## Nup153 (Nuclear pore complex protein Nup153), Mus musculus

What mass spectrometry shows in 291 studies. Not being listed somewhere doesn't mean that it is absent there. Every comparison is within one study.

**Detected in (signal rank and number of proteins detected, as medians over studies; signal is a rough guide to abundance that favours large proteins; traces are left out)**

• spermatogonia; #160 of 4600 (1 study)
• ML-1 cells; #320 of 7000 (1 study)
• lymph node T cells; #330 of 7000 (1 study)
• Th17 cells; #340 of 6000 (1 study)
• induced regulatory T cells; #270 of 3800 (1 study)
• MH22a cells; #390 of 6300 (1 study)
• KP-1 cells; #300 of 3600 (1 study)
• LLC cells; #380 of 5500 (1 study)
• N9 microglia; #480 of 6300 (1 study)
• NSC-34 cells; #540 of 6300 (1 study)
• hepatoma cells; #760 of 8600 (1 study)
• B16 cells; #640 of 5600 (1 study)
• T cells; #610 of 5100 (2 studies, 280 to 950)
• Th2 cells; #760 of 7200 (2 studies, 720 to 790)
• astrocytes; #720 of 6200 (1 study)
• CD4+ T cells; #730 of 6300 (8 studies, middle half 470 to 980)
• B cells; #740 of 6000 (3 studies, 400 to 1200)
• blood progenitor cells; #870 of 8300 (1 study)
• T-cell blasts; #620 of 4100 (1 study)
• mIMCD-3 cells; #670 of 4700 (1 study)
• neocortex; #750 of 5100 (1 study)
• CD8+ T cells; #870 of 6600 (8 studies, middle half 770 to 1300)
• spinal cord neural stem cells; #790 of 5400 (1 study)
• activated B cells; #980 of 7800 (2 studies, 930 to 1000)
• CGR8 cells; #860 of 6000 (1 study)
• KPK cells; #670 of 3700 (1 study)
• embryo; #850 of 5700 (1 study)
• naive CD8+ T cells; #780 of 4700 (2 studies, 440 to 1100)
• cortical astrocytes; #930 of 6500 (1 study)
• head; #940 of 5800 (1 study)
• spleen B cells; #950 of 5900 (2 studies, 860 to 1000)
• intestinal crypts; #820 of 4100 (1 study)
• kidney medullary cells; #840 of 4200 (1 study)
• embryonic stem cells; #920 of 4900 (14 studies, middle half 690 to 1100)
• anterior presomitic mesoderm; #1200 of 7500 (1 study)
• fibroblasts; #1100 of 6400 (2 studies, 930 to 1200)
• microglia; #1100 of 6700 (4 studies, 640 to 3100)
• somites; #1200 of 7500 (1 study)
• LM3 cells; #1100 of 5800 (1 study)
• lung fibroblasts; #1200 of 7100 (1 study)
• gastruloids; #1000 of 5000 (1 study)
• posterior presomitic mesoderm; #1200 of 7400 (1 study)
• pancreatic cancer cells; #1200 of 7100 (1 study)
• cytotoxic T cells; #1200 of 6600 (5 studies, 900 to 1600)
• subcutaneous adipose tissue; #1400 of 8700 (1 study)
• visceral adipose tissue; #1400 of 8700 (1 study)
• C2C12 cells; #1200 of 6100 (2 studies, 230 to 2100)
• retinal progenitor cells; #1100 of 4700 (1 study)
• podocytes; #1300 of 7400 (1 study)
• preCFU-E bone marrow progenitors; #1100 of 4400 (1 study)
• mast cells; #1300 of 6600 (1 study)
• forebrain; #1400 of 7600 (1 study)
• blood myeloid cells; #1300 of 6000 (1 study)
• lineage-negative bone marrow cells; #1100 of 4000 (1 study)
• skin fibroblasts; #1300 of 5400 (1 study)
• preMegE bone marrow progenitors; #1200 of 4200 (1 study)
• glomeruli; #1800 of 9700 (1 study)
• embryonic cerebral cortex; #1400 of 6200 (2 studies, 1300 to 1600)
• pre-B cells; #1000 of 3100 (1 study)
• Ba/F3 cells; #1300 of 4900 (3 studies, 1100 to 1400)
• AML cells; #1400 of 5600 (1 study)
• naive CD4+ T cells; #1000 of 3100 (1 study)
• lung neutrophils; #1200 of 3800 (1 study)
• primary myoblasts; #1300 of 5000 (2 studies, 830 to 1900)
• pluripotent stem cells; #1600 of 7000 (1 study)
• osteoclasts; #1100 of 3400 (1 study)
• alveolar type 2 cells; #1200 of 3700 (1 study)
• peritoneal exudate cells; #1300 of 4700 (1 study)
• testis; #1600 of 6600 (4 studies, 1300 to 1900)
• embryonic fibroblasts; #1600 of 6400 (11 studies, middle half 1200 to 2200)
• blood basophils; #1200 of 3700 (1 study)
• hepatocytes; #1700 of 7100 (2 studies, 1300 to 2100)
• BV-2 cells; #1600 of 6000 (3 studies, 1200 to 2600)
• IMG microglial cells; #1800 of 7700 (2 studies, 1700 to 1900)
• thymus; #1800 of 8000 (1 study)
• cancer-associated fibroblasts; #1600 of 5500 (1 study)
• femur; #1700 of 6200 (1 study)
• pancreatic epithelial cells; #1600 of 5400 (1 study)
• liver sinusoidal endothelial cells; #1700 of 6500 (1 study)
• bone marrow monocytes; #1400 of 4100 (1 study)
• spinal cord stem cell cultures; #1600 of 4900 (1 study)
• marginal zone B cells; #1600 of 4900 (1 study)
• splenic marginal zone B cells; #1600 of 4900 (1 study)
• MIN6 cells; #2100 of 8300 (1 study)
• intestine; #2000 of 7600 (3 studies, 1100 to 3000)
• neural stem cells; #1400 of 3400 (1 study)
• AML12 cells; #1500 of 4100 (1 study)
• colon; #1900 of 6100 (2 studies, 1400 to 2500)
• NCU10K cells; #1500 of 3600 (1 study)
• bone marrow neutrophils; #1600 of 3800 (2 studies, 1100 to 2100)
• immortalized macrophages; #1100 of 1900 (1 study)
• forearm bone; #2100 of 6400 (1 study)
• liver endothelial cells; #1700 of 4100 (1 study)
• spleen; #2200 of 7000 (6 studies, 710 to 3400)
• CT26 cells; #1200 of 2100 (1 study)
• pelvis; #2000 of 6100 (1 study)
• bEnd.3 cells; #2000 of 5600 (1 study)
• abscess interface (Mus musculus with Staphylococcus aureus); #1300 of 2200 (1 study)
• brown adipose tissue; #2100 of 6300 (2 studies, 1600 to 2700)
• RAW264.7 cells; #1700 of 4000 (2 studies, 1400 to 2100)
• glomerulus; #2400 of 7400 (2 studies, 2100 to 2700)
• immortalized bone marrow-derived macrophages; #1600 of 3200 (2 studies, 1500 to 1700)
• TtT/GF cells; #1300 of 2000 (1 study)
• intestinal epithelial cells; #2400 of 7300 (1 study)
• lung tumor-derived cells; #1300 of 2000 (1 study)
• bone marrow inflammatory monocytes; #2400 of 6700 (1 study)
• heart left ventricle; #2100 of 5100 (1 study)
• skeletal muscle; #2100 of 5100 (2 studies, 1700 to 2500)
• peritoneal mast cells; #2000 of 4700 (1 study)
• cortical neurons; #2500 of 6500 (4 studies, 1300 to 3800)
• kidney; #2500 of 6600 (7 studies, 1600 to 4600)
• Pfa1 cells; #2000 of 4100 (1 study)
• bone marrow-derived macrophages; #2400 of 6100 (5 studies, 870 to 3600)
• lung; #2500 of 6600 (10 studies, middle half 1800 to 3300)
• kidney abscess (Mus musculus with Staphylococcus aureus); #1500 of 2100 (1 study)
• brain endothelial cells; #2100 of 4300 (5 studies, 1400 to 2500)
• hematopoietic progenitor cells; #2600 of 6600 (1 study)
• olfactory bulb; #2300 of 5200 (2 studies, 1200 to 3500)
• liver; #2600 of 6200 (24 studies, middle half 2000 to 3400)
• RAW264.7 cells (Mus musculus with Streptococcus suis); #1800 of 2800 (1 study)
• mini-oocytes; #2700 of 6000 (1 study)
• heart; #2700 of 5900 (6 studies, 1200 to 4000)
• ileum; #2700 of 6100 (1 study)
• distal colon; #2700 of 6000 (1 study)
• Hoxb8 progenitor cells; #2500 of 4800 (1 study)
• nucleus pulposus; #2300 of 4300 (1 study)
• proximal colon; #2800 of 5900 (1 study)
• gonadal white adipocytes; #3200 of 7600 (1 study)
• back skin; #2200 of 3600 (1 study)
• stomach; #3300 of 7700 (3 studies, 3300 to 3700)
• kidney tubules; #2900 of 6100 (2 studies, 2800 to 3100)
• splenic red pulp macrophages; #3000 of 6400 (1 study)
• bone marrow; #3300 of 7600 (2 studies, 3000 to 3700)
• cortex; #3100 of 6700 (1 study)
• cerebral cortex; #3300 of 7500 (2 studies, 2900 to 3800)
• hippocampus; #3200 of 6700 (9 studies, middle half 2900 to 4100)
• iKras PDAC cells; #2800 of 5100 (1 study)
• cerebellum; #3200 of 6700 (2 studies, 2900 to 3500)
• spleen T cells; #2200 of 3300 (1 study)
• pancreas; #3500 of 7900 (1 study)
• kidney glomerulus; #3700 of 8800 (1 study)
• Hepa 1-6 cells; #2600 of 4500 (1 study)
• peritoneal macrophages; #3200 of 6800 (1 study)
• retina; #2600 of 4500 (2 studies, 2300 to 3000)
• brain; #3300 of 6800 (12 studies, middle half 2800 to 4300)
• large intestine; #3500 of 7300 (1 study)
• small intestine epithelium; #2800 of 4900 (1 study)
• Hoxb8-derived macrophages; #2900 of 5100 (2 studies, 2600 to 3200)
• thoracic aorta; #3600 of 7900 (1 study)
• full-grown oocytes; #2700 of 4200 (1 study)
• cultured microglia; #3500 of 7000 (1 study)
• calvaria; #2800 of 4600 (1 study)
• prefrontal cortex; #3400 of 6300 (2 studies, 2900 to 3900)
• glomerular endothelial cells; #2800 of 4000 (1 study)
• aorta; #3000 of 4600 (2 studies, 2600 to 3300)
• pancreatic islets; #3400 of 5900 (3 studies, 2700 to 3700)
• striatum; #3600 of 6500 (3 studies, 3000 to 5100)
• spinal cord macrophages; #4100 of 8400 (1 study)
• subcutaneous white adipose tissue; #3500 of 6100 (1 study)
• thalamus; #4300 of 8800 (1 study)
• small intestine; #3300 of 5200 (1 study)
• primary neurons; #4500 of 9200 (1 study)
• gonadal adipose tissue; #3800 of 6400 (1 study)
• hippocampal neurons; #4100 of 7300 (2 studies, 3900 to 4300)
• midbrain; #3500 of 5100 (1 study)
• right atrium; #3700 of 5500 (1 study)
• adipose tissue; #4100 of 6500 (1 study)
• left atrium; #3800 of 5500 (1 study)
• neural progenitor cells; #4100 of 6300 (1 study)

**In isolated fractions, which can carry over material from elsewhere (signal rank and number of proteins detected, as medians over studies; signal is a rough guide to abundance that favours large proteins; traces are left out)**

• embryonic stem cells, chromatin; #150 of 3500 (5 studies, 120 to 240)
• early differentiated embryonic stem cells, chromatin; #190 of 4200 (1 study)
• epiblast stem cells, chromatin; #220 of 4000 (1 study)
• embryonic stem cells, nuclear extract; #250 of 3800 (1 study)
• forebrain excitatory neurons, nucleus; #200 of 2100 (1 study)
• embryonic stem cells, nucleus; #300 of 4900 (2 studies, 45 to 560)
• pluripotent stem cells, chromatin; #330 of 5600 (1 study)
• liver, pericentric heterochromatin; #260 of 2100 (1 study)
• T-cell blasts, exosomes; #360 of 3500 (1 study)
• C2C12 cells, nucleus; #480 of 5800 (1 study)
• brain, pericentric heterochromatin; #340 of 2800 (1 study)
• leptotene/zygotene spermatocytes, chromatin; #260 of 1700 (1 study)
• liver, nucleus; #390 of 2800 (1 study)
• Engelbreth-Holm-Swarm sarcoma, extracellular matrix; #350 of 1600 (1 study)
• iKras PDAC cells, RNA-bound proteins (OOPS interface); #490 of 2600 (1 study)
• brain, nucleus; #530 of 3100 (1 study)
• T-cell blasts, T-cell immunological synaptosomes; #570 of 3300 (1 study)
• mesothelial cells, membranes; #870 of 6000 (1 study)
• embryonic fibroblasts, chromatin gradient fraction 4; #490 of 1900 (1 study)
• stem cells, chromatin; #780 of 4600 (1 study)
• bone marrow-derived dendritic cells, phagosomes; #590 of 2300 (1 study)
• iKras PDAC cells, OOPS organic phase; #680 of 2600 (1 study)
• MH-S cells, extracellular vesicles; #1100 of 4300 (1 study)
• small intestinal epithelial cells, membranes; #1300 of 6400 (1 study)
• bone marrow, membranes; #1600 of 8500 (1 study)
• liver, nuclear extract; #1700 of 6500 (1 study)
• kidney, nuclear extract; #1900 of 7200 (1 study)
• cerebral cortex, synaptoneurosomes; #2500 of 8600 (1 study)

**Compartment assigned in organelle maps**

• nucleus, including nuclear pore complex; cortical neurons
• nuclear pore complex/nuclear; primary neurons

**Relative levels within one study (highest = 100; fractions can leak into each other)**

• microglia 100, BV-2 cells 33, cultured microglia 15
• liver 100, large intestine 70, kidney 69, small intestine 68, down to heart 48

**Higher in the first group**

• anti-IgM + IL-4 (40 h) vs naive — B cells purified from lymph nodes of adult C57BL/6 mice — 1.5× (n=3)
• CYLD-deficient vs wild-type, day 4 of reprogramming — mouse embryonic fibroblasts and early iPSC colonies during reprogramming with Yamanaka factors — 1.5× (n=3)
• wild-type Citrobacter rodentium infection vs uninfected — intestinal epithelial cells isolated from the colon of mice — 1.5× (n=2)
• IL-4 vs untreated — cultured primary mouse mast cells — 1.6× (n=4)
• IgE and IL-4 vs untreated — cultured primary mouse mast cells — 1.7× (n=4)
• lean-mouse adipocyte EVs (SEC) vs vehicle — SILAC heavy-labelled mouse MIN6 insulinoma cells — 1.6× (n=4)
• obese-mouse adipocyte EVs (ultracentrifugation) vs vehicle — SILAC heavy-labelled mouse MIN6 insulinoma cells — 1.6× (n=4)

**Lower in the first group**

• TLR9 ligand added vs none, in wild-type B cells stimulated with anti-IgM and anti-CD40 — splenic CD23+ B cells from mice, purified and stimulated in vitro — 1.3× (n=4)
• TLR9 ligand added vs none, in Rock1 knockout B cells stimulated with anti-IgM and anti-CD40 — splenic CD23+ B cells from mice, purified and stimulated in vitro — 1.3× (n=4)
• midostaurin (100 nM, 24 h) vs untreated — subcellular fractions of mouse Ba/F3 cells expressing FLT3-ITD in the juxtamembrane domain — 2× (n=3)
• Compound 27 Elovl1 inhibitor (7 days) vs vehicle — membrane fraction of bone marrow cells from INR leukemic mice co-cultured with bone marrow endothelial cells — 1.6× (n=3)
• 4 weeks vs 1 week of age — brain of C57BL/6J mice — 1.7× (n=9)
• NMDA-induced chemical LTD vs untreated — primary cortical neurons cultured from E16.5 C57BL/6 mouse embryos — 1.5× (n=4)
• day 4 neutrophils vs day 0 progenitors, control cells — neutrophils differentiated from mouse Hoxb8 cells for 4 days vs mouse Hoxb8 cell-derived progenitors, before differentiation — 3.8× (n=3)
• 4 weeks vs 1 week of age — kidney of C57BL/6J mice — 1.6× (n=10)
• postnatal day 15 vs day 10 — oocytes isolated from mouse ovaries — 2.1× (n=6)

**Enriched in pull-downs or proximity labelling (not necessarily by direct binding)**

• anti-GR pull-down vs IgG pull-down, in wild-type cells — anti-GR ChIP pull-downs from mouse embryonic fibroblasts — quantified only in wild-type GR (n=3)
• EdU pulse-chase (2 h) vs DMSO control with 2 h chase — streptavidin pull-downs of EdU-labelled DNA-bound proteins from murine polyomavirus-infected C57 mouse embryonic fibroblasts — 13× (n=5)
• anti-ESRRB IP vs control antibody IP, asynchronous cells — control-antibody and anti-ESRRB chromatin immunoprecipitates from crosslinked mouse E14 embryonic stem cells — quantified only in Asyn ESRRB IP (n=3)
• mTurbo-RBM7 (10 min biotin) vs untagged cells (10 min biotin) — streptavidin pull-downs from mouse embryonic stem cells — 5.8× (n=3)
• BRD2 (anti-mAID) pull-down vs IgG control — anti-mAID pull-downs from nuclear extracts of mouse embryonic stem cells with endogenous BRD2-mAID-V5 — 2.1× (n=3)
• anti-PER2 immunoprecipitation vs IgG control, wild-type extract — immunoprecipitates from liver nuclear extracts of mice — 2.9× (n=2)

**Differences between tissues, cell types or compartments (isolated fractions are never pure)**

• MoVes vs small EVs — extracellular vesicles from mouse 4T1 breast cancer cells — 2.7× higher (n=3)
• isolated brain endothelial cells vs full brain tissue — Mus musculus — 2.8× higher (n=4)
• kidney vs brain — Mus musculus — 1.5× higher (n=2)
• kidney vs brain — Mus musculus — 1.3× higher (n=2)
• liver vs brain — Mus musculus — 1.4× higher (n=2)
• lung vs liver, ZT7 — Mus musculus nuclear extract — 2.2× lower (n=3)
• exosomes vs parental cell lysate — Mus musculus T-cell blasts — 2.6× higher (n=3)

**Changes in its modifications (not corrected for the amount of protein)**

• S1450 phosphorylation (E9Q3G8): etoposide (0.5 µM, 4 h) vs untreated — mouse embryonic stem cells grown in SILAC medium — 2.7× lower (n=2)
• S183 phosphorylation (E9Q3G8): ruxolitinib and EPO vs EPO alone, wild-type JAK2 — mouse Ba/F3 pro-B cells expressing JAK2 — quantified only in WT EPO (n=4)
• S204 phosphorylation (E9Q3G8): human ULK1 re-expression vs vector control, both starved in HBSS — ULK1/ULK2 double knockout mouse embryonic fibroblasts — 2.2× higher (n=5)
• S218 phosphorylation (E9Q3G8): 72 h of epiblast-like cell induction vs untreated — mouse embryonic stem cells (E14TG2a) differentiated towards epiblast-like cells — 2.7× lower (n=4)
• S218 phosphorylation (UID24724): 1 Gy X-rays vs unirradiated, 24 h after irradiation — mouse IB10 embryonic stem cells — 4.1× higher (n=6)
• S218 phosphorylation (UID24724): 1 Gy X-rays vs unirradiated, 0.5 h after irradiation, in Lig4 knockout cells — Lig4 knockout mouse IB10 embryonic stem cells — 5.3× higher (n=4)
• S218 phosphorylation (UID24724): 1 Gy X-rays vs unirradiated, 4 h after irradiation, in Lig4 knockout cells — Lig4 knockout mouse IB10 embryonic stem cells — 4.1× higher (n=4)
• S218 phosphorylation (UID24724): 1 Gy X-rays vs unirradiated, 0.5 h after irradiation, in Xrcc5 (Ku80) knockout cells — Xrcc5 (Ku80) knockout mouse IB10 embryonic stem cells — 5× higher (n=4)
• S258 phosphorylation (E9Q3G8): etoposide (0.5 µM, 4 h) vs untreated — mouse embryonic stem cells grown in SILAC medium — 2.8× lower (n=2)
• S3 phosphorylation (E9Q3G8): Ybx1 shRNA knockdown vs non-targeting shRNA — mouse Ba/F3 pro-B cells expressing JAK2 V617F — 1.7× lower (n=4)
• S331 phosphorylation (E9Q3G8): insulin (100 nM, 10 min) vs no insulin, in control cells — mouse 3T3-L1 adipocytes differentiated in culture — 2.4× lower (n=6)
• S331 phosphorylation (E9Q3G8): dexamethasone vs untreated, both insulin-stimulated — mouse 3T3-L1 adipocytes differentiated in culture — 2× higher (n=4)
• S331 phosphorylation (E9Q3G8): EPO vs untreated, wild-type JAK2 — mouse Ba/F3 pro-B cells expressing JAK2 — 2.8× lower (n=4)
• S331 phosphorylation (E9Q3G8): ruxolitinib and EPO vs EPO alone, wild-type JAK2 — mouse Ba/F3 pro-B cells expressing JAK2 — 2.6× higher (n=4)
• S331 phosphorylation (E9Q3G8): etoposide (0.5 µM, 4 h) vs untreated — mouse embryonic stem cells grown in SILAC medium — 1.6× higher (n=2)
• S331 phosphorylation (E9Q3G8): 4OHT induction of cRAF-ErT2 (2 h) vs non-induced, both with DMSO — Erk1-knockout, Erk2-null mouse embryonic stem cells expressing analogue-sensitive Erk2 Q103A and inducible cRAF-ErT2 — 3.7× higher (n=3)
• S331 phosphorylation (E9Q3G8): 1-NM-PP1 vs DMSO pretreatment, both with 4OHT induction — Erk1-knockout, Erk2-null mouse embryonic stem cells expressing analogue-sensitive Erk2 Q103A and inducible cRAF-ErT2 — 3.2× lower (n=3)
• S335 phosphorylation (E9Q3G8): insulin (100 nM, 10 min) vs no insulin, in control cells — mouse 3T3-L1 adipocytes differentiated in culture — 2.5× higher (n=6)
• S335 phosphorylation (E9Q3G8): insulin (100 nM, 10 min) vs no insulin, in dexamethasone-treated cells — mouse 3T3-L1 adipocytes differentiated in culture — 1.7× higher (n=4)
• S335 phosphorylation (E9Q3G8): insulin (100 nM, 10 min) vs no insulin, in MPQ-treated cells — mouse 3T3-L1 adipocytes differentiated in culture — 1.9× higher (n=4)
• S335 phosphorylation (E9Q3G8): chronic insulin vs untreated, both insulin-stimulated — mouse 3T3-L1 adipocytes differentiated in culture — 1.7× lower (n=4)
• S335 phosphorylation (E9Q3G8): dexamethasone vs untreated, both unstimulated — mouse 3T3-L1 adipocytes differentiated in culture — 1.7× higher (n=4)
• S335 phosphorylation (E9Q3G8): 5 min of epiblast-like cell induction vs untreated — mouse embryonic stem cells (E14TG2a) differentiated towards epiblast-like cells — 2.7× higher (n=4)
• S335 phosphorylation (E9Q3G8): 30 min of epiblast-like cell induction vs untreated — mouse embryonic stem cells (E14TG2a) differentiated towards epiblast-like cells — 5.1× higher (n=4)
• S335 phosphorylation (E9Q3G8): 1 h of epiblast-like cell induction vs untreated — mouse embryonic stem cells (E14TG2a) differentiated towards epiblast-like cells — 6.4× higher (n=4)
• S339 phosphorylation (E9Q3G8): insulin stimulation vs no insulin, both untreated — 3T3-L1 adipocytes differentiated in culture from fibroblasts — 5.6× higher (n=4)
• S339 phosphorylation (E9Q3G8): insulin (100 nM, 10 min) vs no insulin, in control cells — mouse 3T3-L1 adipocytes differentiated in culture — 2.5× higher (n=6)
• S339 phosphorylation (E9Q3G8): insulin (100 nM, 10 min) vs no insulin, in dexamethasone-treated cells — mouse 3T3-L1 adipocytes differentiated in culture — 2.3× higher (n=4)
• S339 phosphorylation (E9Q3G8): insulin (100 nM, 10 min) vs no insulin, in MPQ-treated cells — mouse 3T3-L1 adipocytes differentiated in culture — 2.3× higher (n=4)
• S339 phosphorylation (E9Q3G8): chronic insulin vs untreated, both insulin-stimulated — mouse 3T3-L1 adipocytes differentiated in culture — 1.5× lower (n=4)
• S339 phosphorylation (E9Q3G8): dexamethasone vs untreated, both unstimulated — mouse 3T3-L1 adipocytes differentiated in culture — 1.6× higher (n=4)
• S339 phosphorylation (E9Q3G8): quizartinib (1.5 h) vs untreated — mouse Ba/F3 cells expressing FLT3-ITD with the insertion in the juxtamembrane domain — 2.5× lower (n=4)
• S339 phosphorylation (E9Q3G8): quizartinib (24 h) vs untreated — mouse Ba/F3 cells expressing FLT3-ITD with the insertion in the juxtamembrane domain — 3× lower (n=4)
• S339 phosphorylation (E9Q3G8): 5 min of epiblast-like cell induction vs untreated — mouse embryonic stem cells (E14TG2a) differentiated towards epiblast-like cells — 4.6× higher (n=4)
• S339 phosphorylation (E9Q3G8): 30 min of epiblast-like cell induction vs untreated — mouse embryonic stem cells (E14TG2a) differentiated towards epiblast-like cells — 8.5× higher (n=4)
• S339 phosphorylation (E9Q3G8): 1 h of epiblast-like cell induction vs untreated — mouse embryonic stem cells (E14TG2a) differentiated towards epiblast-like cells — 11× higher (n=4)
• S339 phosphorylation (E9Q3G8): 72 h of epiblast-like cell induction vs untreated — mouse embryonic stem cells (E14TG2a) differentiated towards epiblast-like cells — 2.5× higher (n=4)
• S339 phosphorylation (E9Q3G8): pilocarpine-induced status epilepticus vs mock treatment, both 4 h after, diazepam given to both — hippocampus of adult male C57BL/6N mice — 1.4× higher (n=4)
• S520 phosphorylation (E9Q3G8): dexamethasone vs untreated, both insulin-stimulated — mouse 3T3-L1 adipocytes differentiated in culture — 2.2× higher (n=4)
• S520 phosphorylation (E9Q3G8): Ybx1 shRNA knockdown vs non-targeting shRNA — mouse Ba/F3 pro-B cells expressing JAK2 V617F — 1.6× higher (n=4)
• S527 phosphorylation (E9Q3G8): Ybx1 shRNA knockdown vs non-targeting shRNA — mouse Ba/F3 pro-B cells expressing JAK2 V617F — 1.6× higher (n=4)
• S527 phosphorylation (E9Q3G8): etoposide (0.5 µM, 4 h) vs untreated — mouse embryonic stem cells grown in SILAC medium — 2.4× lower (n=2)
• S603 phosphorylation (E9Q3G8): etoposide (0.5 µM, 4 h) vs untreated — mouse embryonic stem cells grown in SILAC medium — 3× higher (n=2)
• S603 phosphorylation (E9Q3G8): high KCl (56 mM, 5 min) vs low KCl (5.6 mM, 5 min) — cultured hippocampal neurons from mouse embryos (DIV21) — 2.2× higher (n=4)
• S603 phosphorylation (E9Q3G8): pilocarpine-induced status epilepticus vs mock treatment, both 4 h after, diazepam given to both — hippocampus of adult male C57BL/6N mice — 1.4× lower (n=4)
• S615 phosphorylation (E9Q3G8): insulin (100 nM, 10 min) vs no insulin, in control cells — mouse 3T3-L1 adipocytes differentiated in culture — 2.3× higher (n=6)
• S615 phosphorylation (E9Q3G8): insulin (100 nM, 10 min) vs no insulin, in dexamethasone-treated cells — mouse 3T3-L1 adipocytes differentiated in culture — 2.5× higher (n=4)
• S615 phosphorylation (E9Q3G8): insulin (100 nM, 10 min) vs no insulin, in MPQ-treated cells — mouse 3T3-L1 adipocytes differentiated in culture — 2.4× higher (n=4)
• S615 phosphorylation (E9Q3G8): insulin (100 nM, 10 min) vs no insulin, in antimycin A-treated cells — mouse 3T3-L1 adipocytes differentiated in culture — 2.2× higher (n=4); this study has 2 more such comparisons
• S615 phosphorylation (E9Q3G8): ruxolitinib and EPO vs EPO alone, wild-type JAK2 — mouse Ba/F3 pro-B cells expressing JAK2 — 2.9× lower (n=4)
• S822 phosphorylation (E9Q3G8): insulin (100 nM, 10 min) vs no insulin, in control cells — mouse 3T3-L1 adipocytes differentiated in culture — 3× higher (n=6)
• S822 phosphorylation (E9Q3G8): insulin (100 nM, 10 min) vs no insulin, in dexamethasone-treated cells — mouse 3T3-L1 adipocytes differentiated in culture — 3× higher (n=4)
• S822 phosphorylation (E9Q3G8): insulin (100 nM, 10 min) vs no insulin, in TNF-treated cells — mouse 3T3-L1 adipocytes differentiated in culture — 2.6× higher (n=4)
• S822 phosphorylation (E9Q3G8): insulin (100 nM, 10 min) vs no insulin, in MPQ-treated cells — mouse 3T3-L1 adipocytes differentiated in culture — 2.3× higher (n=4); this study has 3 more such comparisons
• S890 phosphorylation (E9Q3G8): 32 °C vs 37 °C, both in 350 mOsm/l medium — quiescent primary lung fibroblasts from mice, grown to confluence in culture — 1.8× higher (n=2)
• T370 phosphorylation (E9Q3G8): etoposide (0.5 µM, 4 h) vs untreated — mouse embryonic stem cells grown in SILAC medium — 2.3× higher (n=2)
• T407 phosphorylation (E9Q3G8): pilocarpine-induced status epilepticus vs mock treatment, both 4 h after, diazepam given to both — hippocampus of adult male C57BL/6N mice — 1.4× lower (n=4)
• T695 phosphorylation (E9Q3G8): JAK2 V617F vs wild-type JAK2, both untreated — mouse Ba/F3 pro-B cells expressing JAK2 — quantified only in V617F untreated (n=4)